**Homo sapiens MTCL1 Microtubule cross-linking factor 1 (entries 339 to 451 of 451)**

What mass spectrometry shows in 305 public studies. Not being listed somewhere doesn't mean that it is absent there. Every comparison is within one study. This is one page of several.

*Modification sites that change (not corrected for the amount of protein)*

S1514 phosphorylation (Q9Y4B5): differentiated adipocytes (solvent) vs preadipocytes, in differentiated human SGBS adipocytes at day 12 vs human SGBS preadipocytes: quantified only in preadipocytes (n=4)
S1523 phosphorylation (Q9Y4B5): USP7 inhibitor (4 h) vs untreated, in human retinal pigment epithelial cells: 1.3× higher (n=2)
S1523 phosphorylation (Q9Y4B5): okadaic acid vs untreated, in human retinal pigment epithelial cells: 1.5× higher (n=3)
S1541 phosphorylation (Q9Y4B5): 30 min anti-IgM stimulation vs unstimulated, both with DMSO solvent, in human BL-2 Burkitt lymphoma cells: 1.5× lower (n=2)
S1541 phosphorylation (Q9Y4B5): vvDD-IL2 vaccinia virus infection vs mock, in human PANC-1 pancreatic carcinoma cells: 1.7× lower (n=4)
S1541 phosphorylation (Q9Y4B5): USP7 inhibitor (2 h) vs untreated, in human retinal pigment epithelial cells: 1.3× lower (n=3)
S1541 phosphorylation (Q9Y4B5): 4 days vs 0 min of differentiation, in human pluripotent stem cells differentiating into cerebral organoids: 1.7× lower (n=4)
S1541 phosphorylation (Q9Y4B5): 8 days vs 0 min of differentiation, in human pluripotent stem cells differentiating into cerebral organoids: 2.5× lower (n=4)
S1561 phosphorylation (Q9Y4B5): cisplatin for 24 h vs untreated, V5 control cells, in human OVCAR5 ovarian cancer cells: 2.1× lower (n=4)
S1561 phosphorylation (Q9Y4B5): cisplatin for 24 h vs untreated, V5-CT45 cells, in human OVCAR5 ovarian cancer cells: 2.5× lower (n=4)
S1661 phosphorylation (Q9Y4B5): 30 min anti-IgM stimulation vs unstimulated, both with DMSO solvent, in human BL-2 Burkitt lymphoma cells: 2.9× lower (n=2)
S1661 phosphorylation (Q9Y4B5): MRTX1257 (24 h) vs DMSO, in human MIA PaCa-2 pancreatic cancer cells: 1.8× lower (n=4)
S1661 phosphorylation (Q9Y4B5): vvDD-IL2 vaccinia virus infection vs mock, in human PANC-1 pancreatic carcinoma cells: 2.4× lower (n=4)
S1661 phosphorylation (Q9Y4B5): DYRK1A(WT)-SFB overexpression vs parental, in human RPE-1 retinal pigment epithelial cells: 1.5× lower (n=4)
S1661 phosphorylation (Q9Y4B5): kinase-dead DYRK1A(K188R)-SFB vs wild-type DYRK1A-SFB overexpression, in human RPE-1 retinal pigment epithelial cells: 1.4× higher (n=4)
S1661 phosphorylation (Q9Y4B5): 4 days vs 0 min of differentiation, in human pluripotent stem cells differentiating into cerebral organoids: 2.2× lower (n=4)
S1661 phosphorylation (Q9Y4B5): 8 days vs 0 min of differentiation, in human pluripotent stem cells differentiating into cerebral organoids: 2.3× lower (n=4)
S1679 phosphorylation (Q9Y4B5): vvDD-IL2 vaccinia virus infection vs mock, in human PANC-1 pancreatic carcinoma cells: 2.1× lower (n=4)
S1679 phosphorylation (Q9Y4B5): USP7 inhibitor (4 h) vs untreated, in human retinal pigment epithelial cells: 1.3× higher (n=2)
S1679 phosphorylation (Q9Y4B5): okadaic acid vs untreated, in human retinal pigment epithelial cells: 1.9× higher (n=3)
S1679 phosphorylation (Q9Y4B5): 4 days vs 0 min of differentiation, in human pluripotent stem cells differentiating into cerebral organoids: 2.7× lower (n=4)
S1679 phosphorylation (Q9Y4B5): 8 days vs 0 min of differentiation, in human pluripotent stem cells differentiating into cerebral organoids: 3.8× lower (n=4)
S1706 and/or S1711 phosphorylation (Q9Y4B5): doxycycline-induced KRAS G12D vs vehicle, in human iPSC-derived alveolar epithelial type 2 cells carrying doxycycline-inducible KRAS G12D: 1.4× lower (n=4)
S1706 and/or S1711 phosphorylation (Q9Y4B5): vvDD-IL2 vaccinia virus infection vs mock, in human PANC-1 pancreatic carcinoma cells: 1.4× lower (n=4)
S1730 phosphorylation (Q9Y4B5): vvDD-IL2 vaccinia virus infection vs mock, in human PANC-1 pancreatic carcinoma cells: 2.1× lower (n=4)
S1791 phosphorylation (Q9Y4B5): HBSS starvation (1 h) vs fed DMEM, in human A549 cells: 1.9× higher (n=6)
S1791 phosphorylation (Q9Y4B5): 10% serum (10 min) vs untreated, in human cardiac myocytes (HCM) in culture: 1.6× higher (n=4)
S1791 phosphorylation (Q9Y4B5): monkeypox virus infection (24 h) vs mock, in human foreskin fibroblast HFF-1 cells: 2.4× lower (n=5)
S1808 phosphorylation (Q9Y4B5): monkeypox virus infection (24 h) vs mock, in human foreskin fibroblast HFF-1 cells: 2.7× lower (n=5)
S1808 phosphorylation (Q9Y4B5): USP7 inhibitor (2 h) vs untreated, in human retinal pigment epithelial cells: 2.1× higher (n=3)
S1808 phosphorylation (Q9Y4B5): USP7 inhibitor (4 h) vs untreated, in human retinal pigment epithelial cells: 1.9× higher (n=2)
S1808 phosphorylation (Q9Y4B5): okadaic acid vs untreated, in human retinal pigment epithelial cells: 1.6× higher (n=3)
S1808 phosphorylation (Q9Y4B5): DYRK1B-SFB overexpression (doxycycline, 36 h) vs DYRK1B control line, in human RPE1 epithelial cells: 1.5× lower (n=2)
S1808 phosphorylation (Q9Y4B5): 2 µM rosiglitazone vs solvent control, in differentiated human SGBS adipocytes at day 12: 2.4× lower (n=4)
S1808 phosphorylation (Q9Y4B5): 8 days vs 0 min of differentiation, in human pluripotent stem cells differentiating into cerebral organoids: 1.5× lower (n=4)
S1812 and/or S1814 phosphorylation (Q9Y4B5): monkeypox virus infection (24 h) vs mock, in human foreskin fibroblast HFF-1 cells: 1.6× lower (n=5)
S1812 and/or S1814 phosphorylation (Q9Y4B5): USP7 inhibitor (4 h) vs untreated, in human retinal pigment epithelial cells: 1.3× lower (n=2)
S1812 and/or S1814 phosphorylation (Q9Y4B5): okadaic acid vs untreated, in human retinal pigment epithelial cells: 1.4× lower (n=3)
S1812 and/or S1814 phosphorylation (Q9Y4B5): 2 µM rosiglitazone vs solvent control, in differentiated human SGBS adipocytes at day 12: 2.6× lower (n=4)
S1838 phosphorylation (Q9Y4B5): 10% serum (10 min) vs untreated, in human cardiac myocytes (HCM) in culture: 2.4× lower (n=4)
S196 phosphorylation (Q9Y4B5): 10% serum (10 min) vs untreated, in human BT-474 cells: 1.6× lower (n=4)
S196 phosphorylation (Q9Y4B5): 10% serum (10 min) vs untreated, in human DLD-1 cells: 2× lower (n=4)
S196 phosphorylation (Q9Y4B5): MRTX1257 (24 h) vs DMSO, in human NCI-H358 lung cancer cells: 1.5× higher (n=4)
S196 phosphorylation (Q9Y4B5): 10% serum (10 min) vs untreated, in human HaCaT cells: 33× lower (n=4)
S196 phosphorylation (Q9Y4B5): Salmonella infection (30 min) vs uninfected, in human HCT116 cells: 2.6× lower (n=3)
S196 phosphorylation (Q9Y4B5): Salmonella infection (2 h) vs uninfected, in human HCT116 cells: 2.1× lower (n=3)
S196 phosphorylation (Q9Y4B5): 10% serum (10 min) vs untreated, in human ML-1 cells: 4.3× lower (n=4)
S196 phosphorylation (Q9Y4B5): DYRK1B-SFB overexpression (doxycycline, 36 h) vs DYRK1B control line, in human RPE1 epithelial cells: 4.9× lower (n=2)
S196 phosphorylation (Q9Y4B5): 4 days vs 0 min of differentiation, in human pluripotent stem cells differentiating into cerebral organoids: 1.9× lower (n=4)
S196 phosphorylation (Q9Y4B5): 8 days vs 0 min of differentiation, in human pluripotent stem cells differentiating into cerebral organoids: 1.9× lower (n=4)
S232 phosphorylation (Q9Y4B5): 2 µM rosiglitazone vs solvent control, in differentiated human SGBS adipocytes at day 12: 6× lower (n=4)
S232 phosphorylation (Q9Y4B5): differentiated adipocytes (solvent) vs preadipocytes, in differentiated human SGBS adipocytes at day 12 vs human SGBS preadipocytes: 2.5× higher (n=4)
S263 phosphorylation (Q9Y4B5): 10% serum (10 min) vs untreated, in human cardiac myocytes (HCM) in culture: 1.6× lower (n=4)
S263 phosphorylation (Q9Y4B5): DYRK1B-SFB overexpression (doxycycline, 36 h) vs DYRK1B control line, in human RPE1 epithelial cells: 2.2× lower (n=2)
S263 phosphorylation (Q9Y4B5): 2 µM rosiglitazone vs solvent control, in differentiated human SGBS adipocytes at day 12: 7.2× lower (n=4)
S306 phosphorylation (Q9Y4B5): tamoxifen-resistant (TAMR) vs parental, both serum-starved and unstimulated, in human MCF7 breast cancer cells: 4.4× higher (n=3)
S306 phosphorylation (Q9Y4B5): 4 days vs 0 min of differentiation, in human pluripotent stem cells differentiating into cerebral organoids: 1.6× lower (n=4)
S306 phosphorylation (Q9Y4B5): 8 days vs 0 min of differentiation, in human pluripotent stem cells differentiating into cerebral organoids: 2.7× lower (n=4)
S306 phosphorylation (Q9Y4B5): MRTX1257 (72 h) vs DMSO, in human SW837 colorectal cancer cells: 1.5× lower (n=4)
S43 phosphorylation (Q9Y4B5): USP7 inhibitor (2 h) vs untreated, in human retinal pigment epithelial cells: 1.4× higher (n=3)
S481 phosphorylation (Q9Y4B5): brigatinib (2.5 µM, 1 h) vs untreated, in human OVCAR-8 ovarian cancer cells: 1.7× higher (n=3)
S549 phosphorylation (Q9Y4B5): 30 min anti-IgM stimulation vs unstimulated, both with DMSO solvent, in human BL-2 Burkitt lymphoma cells: 4.1× higher (n=2)
S549 phosphorylation (Q9Y4B5): 10% serum (10 min) vs untreated, in human BT-474 cells: 1.9× higher (n=4)
S549 phosphorylation (Q9Y4B5): 10% serum (10 min) vs untreated, in human cardiac myocytes (HCM) in culture: 1.6× higher (n=4)
S549 phosphorylation (Q9Y4B5): DYRK1A(WT)-SFB overexpression vs parental, in human RPE-1 retinal pigment epithelial cells: 1.3× higher (n=4)
S549 phosphorylation (Q9Y4B5): 2 µM rosiglitazone vs solvent control, in differentiated human SGBS adipocytes at day 12: 4× lower (n=4)
S549 phosphorylation (Q9Y4B5): differentiated adipocytes (solvent) vs preadipocytes, in differentiated human SGBS adipocytes at day 12 vs human SGBS preadipocytes: 5.6× higher (n=4)
S618 phosphorylation (Q9Y4B5): 30 min anti-IgM stimulation vs unstimulated, both with DMSO solvent, in human BL-2 Burkitt lymphoma cells: 1.4× higher (n=2)
S618 phosphorylation (Q9Y4B5): Salmonella infection (30 min) vs uninfected, in human HCT116 cells: 1.6× lower (n=3)
S622 phosphorylation (Q9Y4B5): 30 min anti-IgM stimulation vs unstimulated, both with DMSO solvent, in human BL-2 Burkitt lymphoma cells: 1.3× higher (n=2)
S622 phosphorylation (Q9Y4B5): 10% serum (10 min) vs untreated, in human DLD-1 cells: 2.2× higher (n=4)
S622 phosphorylation (Q9Y4B5): MRTX1257 (24 h) vs DMSO, in human NCI-H358 lung cancer cells: 1.5× lower (n=4)
S622 phosphorylation (Q9Y4B5): 10% serum (10 min) vs untreated, in human ML-1 cells: 4.1× higher (n=4)
S622 phosphorylation (Q9Y4B5): trametinib (1 µM, 2 h) vs DMSO, in human WM239a melanoma cells stably expressing BRAF V600E: 3.3× lower (n=4)
S653 phosphorylation (Q9Y4B5): okadaic acid vs untreated, in human retinal pigment epithelial cells: 2.4× higher (n=3)
S685 phosphorylation (Q9Y4B5): 10% serum (10 min) vs untreated, in human cardiac myocytes (HCM) in culture: 3.6× higher (n=4)
S756 phosphorylation (Q9Y4B5): CT45 siRNA vs control siRNA, untreated, in human 59M ovarian cancer cells: 2.4× lower (n=4)
S756 phosphorylation (Q9Y4B5): 4 days vs 0 min of differentiation, in human pluripotent stem cells differentiating into cerebral organoids: 1.7× lower (n=4)
S756 phosphorylation (Q9Y4B5): 8 days vs 0 min of differentiation, in human pluripotent stem cells differentiating into cerebral organoids: 2.6× lower (n=4)
S77 phosphorylation (Q9Y4B5): 10% serum (10 min) vs untreated, in human HaCaT cells: 3.6× lower (n=4)
S77 phosphorylation (Q9Y4B5): Salmonella infection (30 min) vs uninfected, in human HCT116 cells: 2.7× lower (n=3)
S77 phosphorylation (Q9Y4B5): Salmonella infection for 2 h vs 30 min, in human HCT116 cells: 1.7× higher (n=3)
S77 phosphorylation (Q9Y4B5): 10% serum (10 min) vs untreated, in human MIA PaCa-2 cells: 1.6× lower (n=4)
S77 phosphorylation (Q9Y4B5): 4 days vs 0 min of differentiation, in human pluripotent stem cells differentiating into cerebral organoids: 1.8× lower (n=4)
S77 phosphorylation (Q9Y4B5): 8 days vs 0 min of differentiation, in human pluripotent stem cells differentiating into cerebral organoids: 2.7× lower (n=4)
S776 phosphorylation (Q9Y4B5): 2 µM rosiglitazone vs solvent control, in differentiated human SGBS adipocytes at day 12: 2.6× lower (n=4)
S776 phosphorylation (Q9Y4B5): differentiated adipocytes (solvent) vs preadipocytes, in differentiated human SGBS adipocytes at day 12 vs human SGBS preadipocytes: 1.7× higher (n=4)
S776 phosphorylation (Q9Y4B5): SCF (30 min) vs untreated, in human skin-derived mast cells cultured from skin: 1.6× higher (n=3)
S776 phosphorylation (Q9Y4B5): SCF (30 min) vs untreated, in human skin-derived mast cells cultured from foreskin tissue: 1.6× higher (n=3)
S776 phosphorylation (Q9Y4B5): 4 days vs 0 min of differentiation, in human pluripotent stem cells differentiating into cerebral organoids: 1.7× lower (n=4)
S776 phosphorylation (Q9Y4B5): 8 days vs 0 min of differentiation, in human pluripotent stem cells differentiating into cerebral organoids: 2.8× lower (n=4)
S778 phosphorylation (Q9Y4B5): 4 days vs 0 min of differentiation, in human pluripotent stem cells differentiating into cerebral organoids: 1.8× lower (n=4)
S778 phosphorylation (Q9Y4B5): 8 days vs 0 min of differentiation, in human pluripotent stem cells differentiating into cerebral organoids: 2.5× lower (n=4)
S87 phosphorylation (Q9Y4B5): Salmonella infection (30 min) vs uninfected, in human HCT116 cells: 1.6× lower (n=3)
S87 phosphorylation (Q9Y4B5): DYRK1B-SFB overexpression (doxycycline, 36 h) vs DYRK1B control line, in human RPE1 epithelial cells: 2.3× lower (n=2)
S87 phosphorylation (Q9Y4B5): 4 days vs 0 min of differentiation, in human pluripotent stem cells differentiating into cerebral organoids: 1.6× lower (n=4)
S87 phosphorylation (Q9Y4B5): 8 days vs 0 min of differentiation, in human pluripotent stem cells differentiating into cerebral organoids: 1.9× lower (n=4)
S87 phosphorylation (Q9Y4B5): 10 µM ALGERNON (72 h) vs untreated, in human U251 glioblastoma cells: 1.5× higher (n=4)
S923 phosphorylation (Q9Y4B5): 10% serum (10 min) vs untreated, in human DLD-1 cells: 53× lower (n=4)
T1417 and/or S1421 phosphorylation (Q9Y4B5): CT45 siRNA vs control siRNA, untreated, in human 59M ovarian cancer cells: 1.8× lower (n=4)
T1417 and/or S1421 phosphorylation (Q9Y4B5): CT45 siRNA vs control siRNA, carboplatin, in human 59M ovarian cancer cells: 1.6× lower (n=4)
T1417 and/or S1421 phosphorylation (Q9Y4B5): okadaic acid vs untreated, in human retinal pigment epithelial cells: 1.4× lower (n=3)
T1417 and/or S1421 phosphorylation (Q9Y4B5): 2 µM rosiglitazone vs solvent control, in differentiated human SGBS adipocytes at day 12: 2.5× lower (n=4)
T1417 and/or S1421 phosphorylation (Q9Y4B5): differentiated adipocytes (solvent) vs preadipocytes, in differentiated human SGBS adipocytes at day 12 vs human SGBS preadipocytes: 2.5× higher (n=4)
T1675 phosphorylation (Q9Y4B5): vvDD-IL2 vaccinia virus infection vs mock, in human PANC-1 pancreatic carcinoma cells: 1.9× lower (n=4)
T1675 phosphorylation (Q9Y4B5): USP7 inhibitor (4 h) vs untreated, in human retinal pigment epithelial cells: 1.6× higher (n=2)
T1675 phosphorylation (Q9Y4B5): okadaic acid vs untreated, in human retinal pigment epithelial cells: 2.1× higher (n=3)
T1675 and/or S1679 phosphorylation (Q9Y4B5): DYRK1A(WT)-SFB overexpression vs parental, in human RPE-1 retinal pigment epithelial cells: 1.9× lower (n=4)
T1675 and/or S1679 phosphorylation (Q9Y4B5): kinase-dead DYRK1A(K188R)-SFB vs wild-type DYRK1A-SFB overexpression, in human RPE-1 retinal pigment epithelial cells: 1.8× higher (n=4)
T1806 phosphorylation (Q9Y4B5): cisplatin for 24 h vs untreated, V5-CT45 cells, in human OVCAR5 ovarian cancer cells: 4.2× higher (n=4)
T1831 phosphorylation (Q9Y4B5): okadaic acid vs untreated, in human retinal pigment epithelial cells: 2.2× higher (n=3)
T315 phosphorylation (Q9Y4B5): 10% serum (10 min) vs untreated, in human cardiac myocytes (HCM) in culture: 2.1× higher (n=4)
T621 phosphorylation (Q9Y4B5): 10% serum (10 min) vs untreated, in human DLD-1 cells: 22× higher (n=4)